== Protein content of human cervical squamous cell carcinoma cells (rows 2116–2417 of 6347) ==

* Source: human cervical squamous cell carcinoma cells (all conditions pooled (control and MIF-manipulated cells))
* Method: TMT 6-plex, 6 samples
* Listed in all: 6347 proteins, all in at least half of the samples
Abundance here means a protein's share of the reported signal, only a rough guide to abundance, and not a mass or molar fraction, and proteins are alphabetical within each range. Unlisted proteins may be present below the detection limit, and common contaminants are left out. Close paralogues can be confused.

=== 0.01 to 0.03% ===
AARS2 (Alanine--tRNA ligase, mitochondrial); AASDHPPT (L-aminoadipate-semialdehyde dehydrogenase-phosphopantetheinyl transferase); ABHD14B (Putative protein-lysine deacylase ABHD14B); ACADSB (Short/branched chain specific acyl-CoA dehydrogenase, mitochondrial); ACBD5 (Acyl-CoA-binding domain-containing protein 5); ADAM9 (Disintegrin and metalloproteinase domain-containing protein 9); ADARB1 (Double-stranded RNA-specific editase 1); AGMAT (Guanidino acid hydrolase, mitochondrial).
AKAP12 (A-kinase anchor protein 12); AKAP8L (A-kinase anchor protein 8-like); ALYREF; ANLN (Anillin); ANP32B (Acidic leucine-rich nuclear phosphoprotein 32 family member B); ANP32E (Acidic leucine-rich nuclear phosphoprotein 32 family member E); ARFGAP3 (ADP-ribosylation factor GTPase-activating protein 3); ARHGAP5 (Rho GTPase-activating protein 5).
ARHGEF16 (Rho guanine nucleotide exchange factor 16); ARHGEF2; ARHGEF7; ARID4B (AT-rich interactive domain-containing protein 4B); ARL1 (ADP-ribosylation factor-like protein 1); ASCC1 (Activating signal cointegrator 1 complex subunit 1); ASMTL (Probable bifunctional dTTP/UTP pyrophosphatase/methyltransferase protein); ATAD3A (ATPase family AAA domain-containing protein 3A).
ATL1 (Atlastin-1); ATP11B (Phospholipid-transporting ATPase IF); ATP1B1 (Sodium/potassium-transporting ATPase subunit beta-1); ATP5PO (ATP synthase peripheral stalk subunit OSCP, mitochondrial); ATP6V0D1; ATP6V1E1 (V-type proton ATPase subunit E 1); B2M (Beta-2-microglobulin); BAG1 (BAG family molecular chaperone regulator 1).
BAG2 (BAG family molecular chaperone regulator 2); BAZ1A (Bromodomain adjacent to zinc finger domain protein 1A); BCAS2 (Pre-mRNA-splicing factor SPF27); BROX (BRO1 domain-containing protein BROX); BTF3L4 (Transcription factor BTF3 homolog 4); CCZ1B (Vacuolar fusion protein CCZ1 homolog B); CDK13 (Cyclin-dependent kinase 13); CENPF (Centromere protein F).
CERT1 (Ceramide transfer protein); CGAS (Cyclic GMP-AMP synthase); CHD2 (Chromodomain-helicase-DNA-binding protein 2); CHD3 (Chromodomain-helicase-DNA-binding protein 3); CHD8 (Chromodomain-helicase-DNA-binding protein 8); CHID1 (Chitinase domain-containing protein 1); CHMP1B (Charged multivesicular body protein 1b); CHMP5 (Charged multivesicular body protein 5).
CLPP (ATP-dependent Clp protease proteolytic subunit, mitochondrial); CLTA (Clathrin light chain A); CNBP (CCHC-type zinc finger nucleic acid binding protein); CNPY2 (Protein canopy homolog 2); COPS7A (COP9 signalosome complex subunit 7a); CPNE2 (Copine-2); CPNE8 (Copine-8); CRKL (Crk-like protein).
CSRP2 (Cysteine and glycine-rich protein 2); CTSH (Pro-cathepsin H); CWF19L2 (CWF19-like protein 2); CZIB (CXXC motif containing zinc binding protein); DAP3 (Small ribosomal subunit protein mS29); DBNL (Drebrin-like protein); DCTN3 (Dynactin subunit 3); DCTN4 (Dynactin subunit 4).
DDX31; DDX52 (Probable ATP-dependent RNA helicase DDX52); DDX55 (ATP-dependent RNA helicase DDX55); DDX56 (Probable ATP-dependent RNA helicase DDX56); DENND10 (DENN domain-containing protein 10); DHRS11 (Dehydrogenase/reductase SDR family member 11); DHRS7B (Dehydrogenase/reductase SDR family member 7B); DTD1.
DTX3L (E3 ubiquitin-protein ligase DTX3L); DUS2 (tRNA-dihydrouridine(20) synthase [NAD(P)+]-like); EDF1 (Endothelial differentiation-related factor 1); EEF1A2; EEF1E1 (Eukaryotic translation elongation factor 1 epsilon-1); EEFSEC (Selenocysteine-specific elongation factor); EHHADH (Peroxisomal bifunctional enzyme); EHMT2.
EIF2B2 (Translation initiation factor eIF2B subunit beta); EIF6 (Eukaryotic translation initiation factor 6); ELP3 (Elongator complex protein 3); ENDOG (Endonuclease G, mitochondrial); EOGT (EGF domain-specific O-linked N-acetylglucosamine transferase); ERCC3; ERGIC3; ERLEC1 (Endoplasmic reticulum lectin 1).
EWSR1 (RNA-binding protein EWS); EXOSC2 (Exosome complex component RRP4); FAM136A (Protein FAM136A); FAM3C (Protein FAM3C); FBXO38 (F-box only protein 38); FCHO2 (F-BAR domain only protein 2); FER (Tyrosine-protein kinase Fer); FKBP8 (Peptidyl-prolyl cis-trans isomerase FKBP8).
FLAD1 (FAD synthase); FOCAD (Focadhesin); FSCN1 (Fascin); FSTL1 (Follistatin-related protein 1); GALK1 (Galactokinase); GAR1 (H/ACA ribonucleoprotein complex subunit 1); GATM (Glycine amidinotransferase, mitochondrial); GET4 (Golgi to ER traffic protein 4 homolog).
GINS3 (DNA replication complex GINS protein PSF3); GNL3 (Guanine nucleotide-binding protein-like 3); GOLPH3 (Golgi phosphoprotein 3); GPD1L (Glycerol-3-phosphate dehydrogenase 1-like protein); GRHPR (Glyoxylate reductase/hydroxypyruvate reductase); GTF3C5 (General transcription factor 3C polypeptide 5); HACL1 (2-hydroxyacyl-CoA lyase 1); HEXIM1 (Protein HEXIM1).
HIP1 (Huntingtin-interacting protein 1); HM13; HPCAL1 (Hippocalcin-like protein 1); HPF1 (Histone PARylation factor 1); HSPBP1 (Hsp70-binding protein 1); HSPE1-MOB4; ICAM1 (Intercellular adhesion molecule 1); IKBIP (Inhibitor of nuclear factor kappa-B kinase-interacting protein).
IMPACT; INTS11 (Integrator complex subunit 11); IRF2BP2 (Interferon regulatory factor 2-binding protein 2); ISOC1 (Isochorismatase domain-containing protein 1); JMJD6 (Bifunctional arginine demethylase and lysyl-hydroxylase JMJD6); KAT7 (Histone acetyltransferase KAT7); KIF20A (Kinesin-like protein KIF20A); LEMD2.
LMO7; LRRC40 (Leucine-rich repeat-containing protein 40); LSM6 (U6 snRNA-associated Sm-like protein LSm6); MACROD1 (ADP-ribose glycohydrolase MACROD1); MAP4K5 (Mitogen-activated protein kinase kinase kinase kinase 5); MAPK3 (Mitogen-activated protein kinase 3); MBOAT7 (Membrane-bound acylglycerophosphatidylinositol O-acyltransferase MBOAT7); MEAK7 (MTOR-associated protein MEAK7).
MELTF (Melanotransferrin); METAP1 (Methionine aminopeptidase 1); METTL16 (RNA N(6)-adenosine-methyltransferase METTL16); MFF (Mitochondrial fission factor); MIOS (GATOR2 complex protein MIOS); MLH1 (DNA mismatch repair protein Mlh1); MMAB (Corrinoid adenosyltransferase MMAB); MMP14 (Matrix metalloproteinase-14).
MMUT (Methylmalonyl-CoA mutase, mitochondrial); MROH1 (Maestro heat-like repeat-containing protein family member 1); MRPL17 (Large ribosomal subunit protein bL17m); MRPL22; MRPL28 (Large ribosomal subunit protein bL28m); MRPL58 (Large ribosomal subunit protein mL62); MRPS2 (Small ribosomal subunit protein uS2m); MRPS22 (Small ribosomal subunit protein mS22).
MVP (Major vault protein); NAPG (Gamma-soluble NSF attachment protein); NARS2 (Asparaginyl-tRNA synthetase); NBN (Nibrin); NCDN (Neurochondrin); NDUFA10; NDUFA6; NDUFA7 (NADH dehydrogenase [ubiquinone] 1 alpha subcomplex subunit 7).
NDUFAF1 (Complex I intermediate-associated protein 30, mitochondrial); NDUFB10 (NADH dehydrogenase [ubiquinone] 1 beta subcomplex subunit 10); NDUFS3; NDUFV2; NDUFV3 (NADH dehydrogenase [ubiquinone] flavoprotein 3, mitochondrial); NELFA; NEO1 (Neogenin); NFAT5 (Nuclear factor of activated T-cells 5).
NIBAN1 (Protein Niban 1); NOC4L (Nucleolar complex protein 4 homolog); NOL10 (Nucleolar protein 10); NOP14 (Nucleolar protein 14); NOSIP (Nitric oxide synthase-interacting protein); NSD2 (Histone-lysine N-methyltransferase NSD2); NUMB (Protein numb homolog); NUP43 (Nucleoporin Nup43).
NUP54 (Nucleoporin p54); ORC4 (Origin recognition complex subunit 4); OTUD5 (OTU domain-containing protein 5); PANK4; PAXBP1 (PAX3- and PAX7-binding protein 1); PCM1 (Pericentriolar material 1 protein); PDCL3 (Phosducin-like protein 3); PDE12 (2',5'-phosphodiesterase 12).
PDK3; PEX3 (Peroxisomal biogenesis factor 3); PFDN2 (Prefoldin subunit 2); PFDN6 (Prefoldin subunit 6); PGRMC1 (Membrane-associated progesterone receptor component 1); PHF14 (PHD finger protein 14); PHF5A (PHD finger-like domain-containing protein 5A); PI4K2A (Phosphatidylinositol 4-kinase type 2-alpha).
PIR (Pirin); PLA2G15 (Lysosomal phospholipase A and acyltransferase); PLD3 (5'-3' exonuclease PLD3); PNKP (Bifunctional polynucleotide phosphatase/kinase); PNO1 (RNA-binding protein PNO1); POGLUT2 (Protein O-glucosyltransferase 2); POLA2 (DNA polymerase alpha subunit B); POLR2H (DNA-directed RNA polymerases I, II, and III subunit RPABC3).
PPIG (Peptidyl-prolyl cis-trans isomerase G); PPIH (Peptidyl-prolyl cis-trans isomerase H); PPP2R5A (Serine/threonine-protein phosphatase 2A 56 kDa regulatory subunit alpha isoform); PPP2R5E (Serine/threonine-protein phosphatase 2A 56 kDa regulatory subunit epsilon isoform); PPP4R2 (Serine/threonine-protein phosphatase 4 regulatory subunit 2); PPP6R1 (Serine/threonine-protein phosphatase 6 regulatory subunit 1); PRPF38A (Pre-mRNA-splicing factor 38A); PRPSAP1 (Phosphoribosyl pyrophosphate synthase-associated protein 1).
PSMB8 (Proteasome subunit beta type-8); PTGES3L-AARSD1; PTPN12 (Tyrosine-protein phosphatase non-receptor type 12); PTPN2 (Tyrosine-protein phosphatase non-receptor type 2); PTPRF (Receptor-type tyrosine-protein phosphatase F); QDPR (Dihydropteridine reductase); QKI (KH domain-containing RNA-binding protein QKI); RAB10 (Ras-related protein Rab-10).
RAB21 (Ras-related protein Rab-21); RAD23A (UV excision repair protein RAD23 homolog A); RARS2 (Probable arginine--tRNA ligase, mitochondrial); RBBP6 (E3 ubiquitin-protein ligase RBBP6); RBPJ (Recombining binding protein suppressor of hairless); RCL1 (RNA 3'-terminal phosphate cyclase-like protein); RHOA (Transforming protein RhoA); RIOX1 (Ribosomal oxygenase 1).
RNMT (mRNA cap guanine-N(7) methyltransferase); RNPS1 (RNA-binding protein with serine-rich domain 1); RPA3 (Replication protein A 14 kDa subunit); RPL21 (Large ribosomal subunit protein eL21); RPL35 (Large ribosomal subunit protein uL29); RPL7L1 (Ribosomal protein uL30-like); RPP25 (Ribonuclease P protein subunit p25); RPRD1A (Regulation of nuclear pre-mRNA domain-containing protein 1A).
RPRD1B (Regulation of nuclear pre-mRNA domain-containing protein 1B); RPS14 (Small ribosomal subunit protein uS11); RPS15; RPS21 (Small ribosomal subunit protein eS21); RRP1B (Ribosomal RNA processing protein 1 homolog B); RUVBL1; SBNO1 (Protein strawberry notch homolog 1); SCAMP1 (Secretory carrier-associated membrane protein 1).
SCD (Stearoyl-CoA desaturase); SCLY; SCO1 (Protein SCO1 homolog, mitochondrial); SDAD1 (Protein SDA1 homolog); SEC11A (Signal peptidase complex catalytic subunit SEC11A); SEC23B (Protein transport protein Sec23B); SHCBP1 (SHC SH2 domain-binding protein 1); SLC35B2 (Adenosine 3'-phospho 5'-phosphosulfate transporter 1).
SLC7A5 (Large neutral amino acids transporter small subunit 1); SMAD4 (Mothers against decapentaplegic homolog 4); SMARCB1 (SWI/SNF-related matrix-associated actin-dependent regulator of chromatin subfamily B member 1); SNRPE (Small nuclear ribonucleoprotein E); SNX4 (Sorting nexin-4); SPAG7 (Sperm-associated antigen 7); SREK1 (Splicing regulatory glutamine/lysine-rich protein 1); SRSF11 (Serine/arginine-rich splicing factor 11).
STK24 (Serine/threonine-protein kinase 24); SUGP2; SUN1; SVIL (Supervillin); TACO1 (Translational activator of cytochrome c oxidase 1); TAF7L (Transcription initiation factor TFIID subunit 7-like); TATDN1 (Deoxyribonuclease TATDN1); TELO2 (Telomere length regulation protein TEL2 homolog).
TGM2 (Protein-glutamine gamma-glutamyltransferase 2); TIGAR (Fructose-2,6-bisphosphatase TIGAR); TIMM50 (Mitochondrial import inner membrane translocase subunit TIM50); TK2 (Thymidine kinase 2, mitochondrial); TM9SF4 (Transmembrane 9 superfamily member 4); TNFAIP2 (Tumor necrosis factor alpha-induced protein 2); TOMM7 (Mitochondrial import receptor subunit TOM7 homolog); TOR1A (Torsin-1A).
TPP1 (Tripeptidyl-peptidase 1); TRAF2 (TNF receptor-associated factor 2); TRIM33 (E3 ubiquitin-protein ligase TRIM33); TUT7 (Terminal uridylyltransferase 7); TXNRD2 (Thioredoxin reductase 2, mitochondrial); UBE2H (Ubiquitin-conjugating enzyme E2 H); UBE2K (Ubiquitin-conjugating enzyme E2 K); UBE2N (Ubiquitin-conjugating enzyme E2 N).
UBE2T; UBL5 (Ubiquitin-like protein 5); UHRF2 (E3 ubiquitin-protein ligase UHRF2); UNC119B (Protein unc-119 homolog B); UPF3B (Regulator of nonsense transcripts 3B); UQCRB (Cytochrome b-c1 complex subunit 7); USP47 (Ubiquitin carboxyl-terminal hydrolase 47); UTP25 (U3 small nucleolar RNA-associated protein 25 homolog).
VPS13D (Intermembrane lipid transfer protein VPS13D); VPS33A; VPS36 (Vacuolar protein-sorting-associated protein 36); VPS4B (Vacuolar protein sorting-associated protein 4B); VPS53 (Vacuolar protein sorting-associated protein 53 homolog); WASL (Actin nucleation-promoting factor WASL); WDR33 (pre-mRNA 3' end processing protein WDR33); WDR77 (Methylosome protein WDR77).
WIZ; YTHDC2 (3'-5' RNA helicase YTHDC2); ZC3H11A (Zinc finger CCCH domain-containing protein 11A); ZC3H7A (Zinc finger CCCH domain-containing protein 7A); ZC3HAV1L (Zinc finger CCCH-type antiviral protein 1-like); ZMYM4 (Zinc finger MYM-type protein 4).